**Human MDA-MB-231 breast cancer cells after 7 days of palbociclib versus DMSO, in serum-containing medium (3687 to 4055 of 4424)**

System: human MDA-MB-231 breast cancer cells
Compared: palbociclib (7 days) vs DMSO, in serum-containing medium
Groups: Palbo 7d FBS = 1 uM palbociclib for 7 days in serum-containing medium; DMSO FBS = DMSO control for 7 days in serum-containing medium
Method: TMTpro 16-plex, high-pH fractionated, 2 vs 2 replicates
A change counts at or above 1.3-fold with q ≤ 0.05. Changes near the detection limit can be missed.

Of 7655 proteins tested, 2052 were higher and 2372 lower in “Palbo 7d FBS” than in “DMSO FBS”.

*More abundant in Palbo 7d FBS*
symbol	protein	fold_change	same_direction_in
RNASEL	2-5A-dependent ribonuclease	1.3x	2/2
PAK1	Serine/threonine-protein kinase PAK 1	1.3x	2/2
PRKAB2	5'-AMP-activated protein kinase subunit beta-2	1.3x	2/2
GNB4	Guanine nucleotide-binding protein subunit beta-4	1.3x	2/2
TBC1D4	TBC1 domain family member 4	1.3x	2/2
XPNPEP3	Xaa-Pro aminopeptidase 3	1.3x	2/2
ALG2	Alpha-1,3/1,6-mannosyltransferase ALG2	1.3x	2/2
TMEM167A	Protein kish-A	1.3x	2/2
RRAGA	Ras-related GTP-binding protein A	1.3x	2/2
ERP29	Endoplasmic reticulum resident protein 29	1.3x	2/2
KYAT1	Kynurenine--oxoglutarate transaminase 1	1.3x	2/2
DCUN1D3	DCN1-like protein 3	1.3x	2/2
DENND4C	DENN domain-containing protein 4C	1.3x	2/2
WARS2	Tryptophan--tRNA ligase, mitochondrial	1.3x	2/2
SGPP1	Sphingosine-1-phosphate phosphatase 1	1.3x	2/2
PMPCB	Mitochondrial-processing peptidase subunit beta	1.3x	2/2
RAB7A	Ras-related protein Rab-7a	1.3x	2/2
LEMD2	LEM domain-containing protein 2	1.3x	2/2
SCAMP2	Secretory carrier-associated membrane protein 2	1.3x	2/2
SENP8	Sentrin-specific protease 8	1.3x	2/2
GNPAT	Dihydroxyacetone phosphate acyltransferase	1.3x	2/2
SAR1A	Small COPII coat GTPase SAR1A	1.3x	2/2
NAT9	Alpha/beta-tubulin-N-acetyltransferase 9	1.3x	2/2
MAN2A2	Alpha-mannosidase 2x	1.3x	2/2
PMM2	Phosphomannomutase 2	1.3x	2/2
ANKRD13A	Ankyrin repeat domain-containing protein 13A	1.3x	2/2
RAB5C	Ras-related protein Rab-5C	1.3x	2/2
ZNFX1	NFX1-type zinc finger-containing protein 1	1.3x	2/2
RAB18	Ras-related protein Rab-18	1.3x	2/2
EXOC7	Exocyst complex component 7	1.3x	2/2
MARS2	Methionine--tRNA ligase, mitochondrial	1.3x	2/2
SUCO	SUN domain-containing ossification factor	1.3x	2/2
CNPY4	Protein canopy homolog 4	1.3x	2/2
CD14	Monocyte differentiation antigen CD14	1.3x	2/2
TANK	TRAF family member-associated NF-kappa-B activator	1.3x	2/2
PRKACB	cAMP-dependent protein kinase catalytic subunit beta	1.3x	2/2
SLC44A1	Choline transporter-like protein 1	1.3x	2/2
TMEM87A	Transmembrane protein 87A	1.3x	2/2
PIP4P2	Type 2 phosphatidylinositol 4,5-bisphosphate 4-phosphatase	1.3x	2/2
SUCLG1	Succinate--CoA ligase [ADP/GDP-forming] subunit alpha, mitochondrial	1.3x	2/2
ABHD17B	Alpha/beta hydrolase domain-containing protein 17B	1.3x	2/2
LYN	Tyrosine-protein kinase Lyn	1.3x	2/2
UNC119	Protein unc-119 homolog A	1.3x	2/2
GMPR2	GMP reductase 2	1.3x	2/2
RRAD	GTP-binding protein RAD	1.3x	2/2
SNX24	Sorting nexin-24	1.3x	2/2
ARFGAP3	ADP-ribosylation factor GTPase-activating protein 3	1.3x	2/2
ALG12	Dol-P-Man:Man(7)GlcNAc(2)-PP-Dol alpha-1,6-mannosyltransferase	1.3x	2/2
LMAN1	Protein ERGIC-53	1.3x	2/2
POFUT1	GDP-fucose protein O-fucosyltransferase 1	1.3x	2/2
RAB1B	Ras-related protein Rab-1B	1.3x	2/2
NAXD	ATP-dependent (S)-NAD(P)H-hydrate dehydratase	1.3x	2/2
ISCU	Iron-sulfur cluster assembly enzyme ISCU	1.3x	2/2
CROT	Peroxisomal carnitine O-octanoyltransferase	1.3x	2/2
TBC1D20	TBC1 domain family member 20	1.3x	2/2
NUTF2	Nuclear transport factor 2	1.3x	2/2
RAB24	Ras-related protein Rab-24	1.3x	2/2
ADISSP	Adipose-secreted signaling protein	1.3x	2/2
MIGA1	Mitoguardin 1	1.3x	2/2
FAM3A	Protein FAM3A	1.3x	2/2
STX16	Syntaxin-16	1.3x	2/2
TUBB3	Tubulin beta-3 chain	1.3x	2/2
MFN1	Mitofusin-1	1.3x	2/2
MRPS33	Small ribosomal subunit protein mS33	1.3x	2/2
COX5A	Cytochrome c oxidase subunit 5A, mitochondrial	1.3x	2/2
PDK1	[Pyruvate dehydrogenase (acetyl-transferring)] kinase isozyme 1, mitochondrial	1.3x	2/2
VANGL1	Vang-like protein 1	1.3x	2/2
POLD4	DNA polymerase delta subunit 4	1.3x	2/2
RASSF7	Ras association domain-containing protein 7	1.3x	2/2
MBNL2	Muscleblind-like protein 2	1.3x	2/2
ROCK1	Rho-associated protein kinase 1	1.3x	2/2
ALDH5A1	Succinate-semialdehyde dehydrogenase, mitochondrial	1.3x	2/2
STXBP2	Syntaxin-binding protein 2	1.3x	2/2
CYB5B	Cytochrome b5 type B	1.3x	2/2
NDUFA6	NADH dehydrogenase [ubiquinone] 1 alpha subcomplex subunit 6	1.3x	2/2
CHMP1B	Charged multivesicular body protein 1b	1.3x	2/2
COPE	Coatomer subunit epsilon	1.3x	2/2
TMEM14C	Transmembrane protein 14C	1.3x	2/2
POP5	Ribonuclease P/MRP protein subunit POP5	1.3x	2/2
FAM171A1	Protein FAM171A1	1.3x	2/2
AASS	Alpha-aminoadipic semialdehyde synthase, mitochondrial	1.3x	2/2
TIGAR	Fructose-2,6-bisphosphatase TIGAR	1.3x	2/2
CCDC186	Coiled-coil domain-containing protein 186	1.3x	2/2
MAST2	Microtubule-associated serine/threonine-protein kinase 2	1.3x	2/2
ACSF3	Malonate--CoA ligase ACSF3, mitochondrial	1.3x	2/2
HYOU1	Hypoxia up-regulated protein 1	1.3x	2/2
COA3	Cytochrome c oxidase assembly factor 3 homolog, mitochondrial	1.3x	2/2
STK25	Serine/threonine-protein kinase 25	1.3x	2/2
SLC1A4	Neutral amino acid transporter A	1.3x	2/2
ERO1B	ERO1-like protein beta	1.3x	2/2
BCR	Breakpoint cluster region protein	1.3x	2/2
PDK2	[Pyruvate dehydrogenase (acetyl-transferring)] kinase isozyme 2, mitochondrial	1.3x	2/2
TBCEL	Tubulin-specific chaperone cofactor E-like protein	1.3x	2/2
ANK1	Ankyrin-1	1.3x	2/2
MT-ND4	NADH-ubiquinone oxidoreductase chain 4	1.3x	2/2
PTRH2	Peptidyl-tRNA hydrolase 2, mitochondrial	1.3x	2/2
VPS16	Vacuolar protein sorting-associated protein 16 homolog	1.3x	2/2
WDR47	WD repeat-containing protein 47	1.3x	2/2
OCLN	Occludin	1.3x	2/2
HNMT	Histamine N-methyltransferase	1.3x	2/2
APOBEC3D	DNA dC->dU-editing enzyme APOBEC-3D	1.3x	2/2
ACSL4	Long-chain-fatty-acid--CoA ligase 4	1.3x	2/2
LASP1	LIM and SH3 domain protein 1	1.3x	2/2
SHROOM2	Protein Shroom2	1.3x	2/2
MTMR9	Myotubularin-related protein 9	1.3x	2/2
DOCK7	Dedicator of cytokinesis protein 7	1.3x	2/2
SCYL3	Protein-associating with the carboxyl-terminal domain of ezrin	1.3x	2/2
CRTAP	Cartilage-associated protein	1.3x	2/2
PKLR	Pyruvate kinase PKLR	1.3x	2/2
ALDH9A1	4-trimethylaminobutyraldehyde dehydrogenase	1.3x	2/2
RAB10	Ras-related protein Rab-10	1.3x	2/2
ATG4A	Cysteine protease ATG4A	1.3x	2/2
PDK3	[Pyruvate dehydrogenase (acetyl-transferring)] kinase isozyme 3, mitochondrial	1.3x	2/2
PMM1	Phosphomannomutase 1	1.3x	2/2
CUTA	Protein CutA	1.3x	2/2
IGFBP1	Insulin-like growth factor-binding protein 1	1.3x	2/2
ADD3	Gamma-adducin	1.3x	2/2
EPHB2	Ephrin type-B receptor 2	1.3x	2/2
CARMIL1	F-actin-uncapping protein LRRC16A	1.3x	2/2
POMGNT1	Protein O-linked-mannose beta-1,2-N-acetylglucosaminyltransferase 1	1.3x	2/2
PKM	Pyruvate kinase PKM	1.3x	2/2
HEATR5A	HEAT repeat-containing protein 5A	1.3x	2/2
UBXN4	UBX domain-containing protein 4	1.3x	2/2
GNA11	Guanine nucleotide-binding protein subunit alpha-11	1.3x	2/2
AFG3L2	Mitochondrial inner membrane m-AAA protease component AFG3L2	1.3x	2/2
SRR	Serine racemase	1.3x	2/2
TMEM160	Transmembrane protein 160	1.3x	2/2
ORMDL3	ORM1-like protein 3	1.3x	2/2
RHOG	Rho-related GTP-binding protein RhoG	1.3x	2/2
NDUFB10	NADH dehydrogenase [ubiquinone] 1 beta subcomplex subunit 10	1.3x	2/2
ICMT	Protein-S-isoprenylcysteine O-methyltransferase	1.3x	2/2
BTD	Biotinidase	1.3x	2/2
PRDX3	Thioredoxin-dependent peroxide reductase, mitochondrial	1.3x	2/2
TMEM245	Transmembrane protein 245	1.3x	2/2
PARP10	Protein mono-ADP-ribosyltransferase PARP10	1.3x	2/2
IDH2	Isocitrate dehydrogenase [NADP], mitochondrial	1.3x	2/2
CLPB	Mitochondrial disaggregase	1.3x	2/2
SIL1	Nucleotide exchange factor SIL1	1.3x	2/2
ADIPOR1	Adiponectin receptor protein 1	1.3x	2/2
EXOC5	Exocyst complex component 5	1.3x	2/2
FOXRED1	FAD-dependent oxidoreductase domain-containing protein 1	1.3x	2/2
LRPAP1	Alpha-2-macroglobulin receptor-associated protein	1.3x	2/2
ST3GAL1	CMP-N-acetylneuraminate-beta-galactosamide-alpha-2,3-sialyltransferase 1	1.3x	2/2
GRAMD1A	Protein Aster-A	1.3x	2/2
FKBP8	Peptidyl-prolyl cis-trans isomerase FKBP8	1.3x	2/2
FKBP2	Peptidyl-prolyl cis-trans isomerase FKBP2	1.3x	2/2
RAB12	Ras-related protein Rab-12	1.3x	2/2
PHLDA2	Pleckstrin homology-like domain family A member 2	1.3x	2/2
ABHD10	Palmitoyl-protein thioesterase ABHD10, mitochondrial	1.3x	2/2
ULBP2	UL16-binding protein 2	1.3x	2/2
SH3D19	SH3 domain-containing protein 19	1.3x	2/2
APAF1	Apoptotic protease-activating factor 1	1.3x	2/2
SHB	SH2 domain-containing adapter protein B	1.3x	2/2
PGGT1B	Geranylgeranyl transferase type-1 subunit beta	1.3x	2/2
TBCK	TBC domain-containing protein kinase-like protein	1.3x	2/2
SASH1	SAM and SH3 domain-containing protein 1	1.3x	2/2
ARHGAP22	Rho GTPase-activating protein 22	1.3x	2/2
CYP20A1	Cytochrome P450 20A1	1.3x	2/2
MLLT11	Protein AF1q	1.3x	2/2
SNX7	Sorting nexin-7	1.3x	2/2
BPNT1	3'(2'),5'-bisphosphate nucleotidase 1	1.3x	2/2
GTPBP6	Putative GTP-binding protein 6	1.3x	2/2
ABRACL	Costars family protein ABRACL	1.3x	2/2
COL13A1	Collagen alpha-1(XIII) chain	1.3x	2/2
OS9	Protein OS-9	1.3x	2/2
FBXL18	F-box/LRR-repeat protein 18	1.3x	2/2
RIC1	Guanine nucleotide exchange factor subunit RIC1	1.3x	2/2
MYO1E	Unconventional myosin-Ie	1.3x	2/2
RER1	Protein RER1	1.3x	2/2
TMEM115	Transmembrane protein 115	1.3x	2/2
MINDY1	Ubiquitin carboxyl-terminal hydrolase MINDY-1	1.3x	2/2
UBE2V1	Ubiquitin-conjugating enzyme E2 variant 1	1.3x	2/2
MAP4K5	Mitogen-activated protein kinase kinase kinase kinase 5	1.3x	2/2
MT-ND2	NADH-ubiquinone oxidoreductase chain 2	1.3x	2/2
ABTB2	Ankyrin repeat and BTB/POZ domain-containing protein 2	1.3x	2/2
EIF4G3	Eukaryotic translation initiation factor 4 gamma 3	1.3x	2/2
SLC26A6	Solute carrier family 26 member 6	1.3x	2/2
SNX17	Sorting nexin-17	1.3x	2/2
DPAGT1	UDP-N-acetylglucosamine--dolichyl-phosphate N-acetylglucosaminephosphotransferase	1.3x	2/2
NRBF2	Nuclear receptor-binding factor 2	1.3x	2/2
CAV1	Caveolin-1	1.3x	2/2
TRAPPC1	Trafficking protein particle complex subunit 1	1.3x	2/2
VCP	Transitional endoplasmic reticulum ATPase	1.3x	2/2
STK4	Serine/threonine-protein kinase 4	1.3x	2/2

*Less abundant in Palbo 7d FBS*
gene	protein	fold_change	same_direction_in
SSX2IP	Afadin- and alpha-actinin-binding protein	1.5x	2/2
TRIM44	Tripartite motif-containing protein 44	1.5x	2/2
HUS1	Checkpoint protein HUS1	1.5x	2/2
DRG1	Developmentally-regulated GTP-binding protein 1	1.5x	2/2
HECTD1	E3 ubiquitin-protein ligase HECTD1	1.5x	2/2
TRIP12	E3 ubiquitin-protein ligase TRIP12	1.5x	2/2
EIF3K	Eukaryotic translation initiation factor 3 subunit K	1.5x	2/2
AAMP	Angio-associated migratory cell protein	1.5x	2/2
MARK1	Serine/threonine-protein kinase MARK1	1.5x	2/2
PPHLN1	Periphilin-1	1.5x	2/2
DOHH	Deoxyhypusine hydroxylase	1.5x	2/2
TLE1	Transducin-like enhancer protein 1	1.5x	2/2
RCC1	Regulator of chromosome condensation	1.5x	2/2
PSAT1	Phosphoserine aminotransferase	1.5x	2/2
ACD	Adrenocortical dysplasia protein homolog	1.5x	2/2
ERCC1	DNA excision repair protein ERCC-1	1.5x	2/2
STAMBPL1	AMSH-like protease	1.5x	2/2
CUL3	Cullin-3	1.5x	2/2
EIF5A	Eukaryotic translation initiation factor 5A-1	1.5x	2/2
SIN3A	Paired amphipathic helix protein Sin3a	1.5x	2/2
CCT7	T-complex protein 1 subunit eta	1.5x	2/2
FHIT	Bis(5'-adenosyl)-triphosphatase	1.5x	2/2
DCAF7	DDB1- and CUL4-associated factor 7	1.5x	2/2
C2orf69	Mitochondrial protein C2orf69	1.5x	2/2
NUDT16L1	Tudor-interacting repair regulator protein	1.5x	2/2
DCK	Deoxycytidine kinase	1.5x	2/2
ETS1	Protein C-ets-1	1.5x	2/2
THOC7	THO complex subunit 7	1.5x	2/2
RAB28	Ras-related protein Rab-28	1.5x	2/2
GLE1	mRNA export factor GLE1	1.5x	2/2
MSL1	Male-specific lethal 1 homolog	1.5x	2/2
CETN2	Centrin-2	1.5x	2/2
POLR1A	DNA-directed RNA polymerase I subunit RPA1	1.5x	2/2
PLEK2	Pleckstrin-2	1.5x	2/2
DDA1	DET1- and DDB1-associated protein 1	1.5x	2/2
TXNDC9	Thioredoxin domain-containing protein 9	1.5x	2/2
RANBP2	E3 SUMO-protein ligase RanBP2	1.5x	2/2
DDX19A	ATP-dependent RNA helicase DDX19A	1.5x	2/2
HAUS2	HAUS augmin-like complex subunit 2	1.5x	2/2
TAF6	Transcription initiation factor TFIID subunit 6	1.5x	2/2
RMND5A	E3 ubiquitin-protein transferase RMND5A	1.5x	2/2
PIBF1	Progesterone-induced-blocking factor 1	1.5x	2/2
ZNF567	Zinc finger protein 567	1.5x	2/2
ZNF185	Zinc finger protein 185	1.5x	2/2
CCDC85B	Coiled-coil domain-containing protein 85B	1.5x	2/2
OGT	UDP-N-acetylglucosamine--peptide N-acetylglucosaminyltransferase 110 kDa subunit	1.5x	2/2
ZNF451	E3 SUMO-protein ligase ZNF451	1.5x	2/2
TDRD3	Tudor domain-containing protein 3	1.5x	2/2
EIF3A	Eukaryotic translation initiation factor 3 subunit A	1.5x	2/2
SLC7A6OS	Probable RNA polymerase II nuclear localization protein SLC7A6OS	1.5x	2/2
TMEM209	Transmembrane protein 209	1.5x	2/2
NAA20	N-alpha-acetyltransferase 20	1.5x	2/2
AKAP8L	A-kinase anchor protein 8-like	1.5x	2/2
SKP1	S-phase kinase-associated protein 1	1.5x	2/2
DHX36	ATP-dependent DNA/RNA helicase DHX36	1.5x	2/2
NFIA	Nuclear factor 1 A-type	1.5x	2/2
DGCR8	Microprocessor complex subunit DGCR8	1.5x	2/2
CSTF1	Cleavage stimulation factor subunit 1	1.4x	2/2
DDX41	Probable ATP-dependent RNA helicase DDX41	1.4x	2/2
TRAP1	Heat shock protein 75 kDa, mitochondrial	1.4x	2/2
TCP1	T-complex protein 1 subunit alpha	1.4x	2/2
TUT4	Terminal uridylyltransferase 4	1.4x	2/2
THUMPD3	tRNA (guanine(6)-N(2))-methyltransferase THUMP3	1.4x	2/2
ZBTB7A	Zinc finger and BTB domain-containing protein 7A	1.4x	2/2
SENP7	Sentrin-specific protease 7	1.4x	2/2
SUPT7L	STAGA complex 65 subunit gamma	1.4x	2/2
EDRF1	Erythroid differentiation-related factor 1	1.4x	2/2
CHMP2A	Charged multivesicular body protein 2a	1.4x	2/2
CCT4	T-complex protein 1 subunit delta	1.4x	2/2
FABP5	Fatty acid-binding protein 5	1.4x	2/2
PSMC6	26S proteasome regulatory subunit 10B	1.4x	2/2
RPL35A	Large ribosomal subunit protein eL33	1.4x	2/2
KLHL8	Kelch-like protein 8	1.4x	2/2
PIP5K1A	Phosphatidylinositol 4-phosphate 5-kinase type-1 alpha	1.4x	2/2
COX15	Heme A synthase COX15	1.4x	2/2
METTL14	N(6)-adenosine-methyltransferase non-catalytic subunit METTL14	1.4x	2/2
SMARCC2	SWI/SNF complex subunit SMARCC2	1.4x	2/2
RPS15	Small ribosomal subunit protein uS19	1.4x	2/2
RPS26	Small ribosomal subunit protein eS26	1.4x	2/2
CCT8	T-complex protein 1 subunit theta	1.4x	2/2
TRIM24	Transcription intermediary factor 1-alpha	1.4x	2/2
XRN2	5'-3' exoribonuclease 2	1.4x	2/2
TOMM34	Mitochondrial import receptor subunit TOM34	1.4x	2/2
RBM3	RNA-binding protein 3	1.4x	2/2
ZFAND3	AN1-type zinc finger protein 3	1.4x	2/2
ZFAND5	AN1-type zinc finger protein 5	1.4x	2/2
ZC3H3	Zinc finger CCCH domain-containing protein 3	1.4x	2/2
GTF3C2	General transcription factor 3C polypeptide 2	1.4x	2/2
NABP1	SOSS complex subunit B2	1.4x	2/2
ARFGAP2	ADP-ribosylation factor GTPase-activating protein 2	1.4x	2/2
GORAB	RAB6-interacting golgin	1.4x	2/2
PPP1CC	Serine/threonine-protein phosphatase PP1-gamma catalytic subunit	1.4x	2/2
GTF2H5	General transcription factor IIH subunit 5	1.4x	2/2
GATC	Glutamyl-tRNA(Gln) amidotransferase subunit C, mitochondrial	1.4x	2/2
RBM23	Probable RNA-binding protein 23	1.4x	2/2
TRMT1L	tRNA (guanine(27)-N(2))-dimethyltransferase	1.4x	2/2
MCRIP1	Mapk-regulated corepressor-interacting protein 1	1.4x	2/2
PHC3	Polyhomeotic-like protein 3	1.4x	2/2
ARHGAP18	Rho GTPase-activating protein 18	1.4x	2/2
ETF1	Eukaryotic peptide chain release factor subunit 1	1.4x	2/2
STIP1	Stress-induced-phosphoprotein 1	1.4x	2/2
NDC1	Nucleoporin NDC1	1.4x	2/2
LCOR	Ligand-dependent corepressor	1.4x	2/2
MSH3	DNA mismatch repair protein Msh3	1.4x	2/2
GSPT1	Eukaryotic peptide chain release factor GTP-binding subunit ERF3A	1.4x	2/2
SMCHD1	Structural maintenance of chromosomes flexible hinge domain-containing protein 1	1.4x	2/2
NUP88	Nuclear pore complex protein Nup88	1.4x	2/2
ETNK1	Ethanolamine kinase 1	1.4x	2/2
SAC3D1	SAC3 domain-containing protein 1	1.4x	2/2
RBM45	RNA-binding protein 45	1.4x	2/2
DDX28	Probable ATP-dependent RNA helicase DDX28	1.4x	2/2
MED7	Mediator of RNA polymerase II transcription subunit 7	1.4x	2/2
DUSP4	Dual specificity protein phosphatase 4	1.4x	2/2
SCAND1	SCAN domain-containing protein 1	1.4x	2/2
EIF2B2	Translation initiation factor eIF2B subunit beta	1.4x	2/2
CDC25C	M-phase inducer phosphatase 3	1.4x	2/2
TAF5	Transcription initiation factor TFIID subunit 5	1.4x	2/2
ADSS2	Adenylosuccinate synthetase isozyme 2	1.4x	2/2
ASDURF	ASNSD1 upstream open reading frame protein	1.4x	2/2
CHTOP	Chromatin target of PRMT1 protein	1.4x	2/2
SCAF1	Splicing factor, arginine/serine-rich 19	1.4x	2/2
CACUL1	CDK2-associated and cullin domain-containing protein 1	1.4x	2/2
ANAPC10	Anaphase-promoting complex subunit 10	1.4x	2/2
RCCD1	RCC1 domain-containing protein 1	1.4x	2/2
GTF2H2	General transcription factor IIH subunit 2	1.4x	2/2
NUP153	Nuclear pore complex protein Nup153	1.4x	2/2
YBX3	Y-box-binding protein 3	1.4x	2/2
ANKRD28	Serine/threonine-protein phosphatase 6 regulatory ankyrin repeat subunit A	1.4x	2/2
QKI	KH domain-containing RNA-binding protein QKI	1.4x	2/2
BRF1	Transcription factor IIIB 90 kDa subunit	1.4x	2/2
RSF1	Remodeling and spacing factor 1	1.4x	2/2
ARID1A	AT-rich interactive domain-containing protein 1A	1.4x	2/2
PARN	Poly(A)-specific ribonuclease PARN	1.4x	2/2
NAP1L1	Nucleosome assembly protein 1-like 1	1.4x	2/2
RPGR	X-linked retinitis pigmentosa GTPase regulator	1.4x	2/2
BRMS1L	Breast cancer metastasis-suppressor 1-like protein	1.4x	2/2
EIF1AD	Probable RNA-binding protein EIF1AD	1.4x	2/2
GID8	Glucose-induced degradation protein 8 homolog	1.4x	2/2
SMPD4	Sphingomyelin phosphodiesterase 4	1.4x	2/2
NKIRAS1	NF-kappa-B inhibitor-interacting Ras-like protein 1	1.4x	2/2
KLHDC3	Kelch domain-containing protein 3	1.4x	2/2
EIF3H	Eukaryotic translation initiation factor 3 subunit H	1.4x	2/2
TNRC6A	Trinucleotide repeat-containing gene 6A protein	1.4x	2/2
TWNK	Twinkle mtDNA helicase	1.4x	2/2
ATRIP	ATR-interacting protein	1.4x	2/2
MZT1	Mitotic-spindle organizing protein 1	1.4x	2/2
RAD54L2	Helicase ARIP4	1.4x	2/2
ANKRD26	Ankyrin repeat domain-containing protein 26	1.4x	2/2
TXNL1	Thioredoxin-like protein 1	1.4x	2/2
PYROXD1	Pyridine nucleotide-disulfide oxidoreductase domain-containing protein 1	1.4x	2/2
ALMS1	Centrosome-associated protein ALMS1	1.4x	2/2
FXR1	RNA-binding protein FXR1	1.4x	2/2
CXorf38	Uncharacterized protein CXorf38	1.4x	2/2
DPF1	Zinc finger protein neuro-d4	1.4x	2/2
RCSD1	CapZ-interacting protein	1.4x	2/2
METTL3	N(6)-adenosine-methyltransferase catalytic subunit METTL3	1.4x	2/2
EIF5B	Eukaryotic translation initiation factor 5B	1.4x	2/2
DDX6	Probable ATP-dependent RNA helicase DDX6	1.4x	2/2
CTU1	Cytoplasmic tRNA 2-thiolation protein 1	1.4x	2/2
NUP54	Nucleoporin p54	1.4x	2/2
KAT2A	Histone acetyltransferase KAT2A	1.4x	2/2
BOD1L1	Biorientation of chromosomes in cell division protein 1-like 1	1.4x	2/2
MRTFB	Myocardin-related transcription factor B	1.4x	2/2
STK33	Serine/threonine-protein kinase 33	1.4x	2/2
ATXN10	Ataxin-10	1.4x	2/2
CUEDC2	CUE domain-containing protein 2	1.4x	2/2
RASSF1	Ras association domain-containing protein 1	1.4x	2/2
COA7	Cytochrome c oxidase assembly factor 7	1.4x	2/2
ATXN7L3B	Ataxin-7-like protein 3B	1.4x	2/2
MTHFSD	Methenyltetrahydrofolate synthase domain-containing protein	1.4x	2/2
KEAP1	Kelch-like ECH-associated protein 1	1.4x	2/2
UBLCP1	Ubiquitin-like domain-containing CTD phosphatase 1	1.4x	2/2
SUGP2	SURP and G-patch domain-containing protein 2	1.4x	2/2
NUP160	Nuclear pore complex protein Nup160	1.4x	2/2
GART	Trifunctional purine biosynthetic protein adenosine-3	1.4x	2/2
MAU2	MAU2 chromatid cohesion factor homolog	1.4x	2/2
ANAPC11	Anaphase-promoting complex subunit 11	1.4x	2/2
GTPBP10	GTP-binding protein 10	1.4x	2/2
ZNF516	Zinc finger protein 516	1.4x	2/2
SNRPD1	Small nuclear ribonucleoprotein Sm D1	1.4x	2/2
UROD	Uroporphyrinogen decarboxylase	1.4x	2/2
PRPS2	Ribose-phosphate pyrophosphokinase 2	1.4x	2/2
HSPA6	Heat shock 70 kDa protein 6	1.4x	2/2
CCT5	T-complex protein 1 subunit epsilon	1.4x	2/2
NEFM	Neurofilament medium polypeptide	1.4x	2/2